Title: INCENP, Inner centromere protein in Gallus gallus

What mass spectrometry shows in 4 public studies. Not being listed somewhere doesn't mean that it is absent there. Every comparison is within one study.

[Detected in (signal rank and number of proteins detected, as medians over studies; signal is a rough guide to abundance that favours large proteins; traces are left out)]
* DT40 cells; no. 1200 of 5100 (2 studies, 980 to 1400)
* bursa of Fabricius (Gallus gallus with Reticuloendotheliosis virus); no. 1300 of 5600 (1 study)
* midbrain; no. 2400 of 5800 (1 study)

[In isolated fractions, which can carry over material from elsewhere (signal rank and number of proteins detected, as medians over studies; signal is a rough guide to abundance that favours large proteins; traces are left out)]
* DT40 cells, chromatin; no. 360 of 4200 (1 study)